**Adenosine 2',3'-cyclic phosphate**

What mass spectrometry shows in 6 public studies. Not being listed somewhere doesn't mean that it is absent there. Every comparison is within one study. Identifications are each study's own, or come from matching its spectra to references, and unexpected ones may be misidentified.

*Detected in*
* urine (Homo sapiens); 1 study
* hypothalamus neurons (Mus musculus); 1 study
* cecal contents (Mus musculus); 1 study
* liver (Mus musculus); 1 study
* extensor digitorum longus muscle (Mus musculus); 1 study
* soleus muscle (Mus musculus); 1 study
* fruit (Phoenix dactylifera); 1 study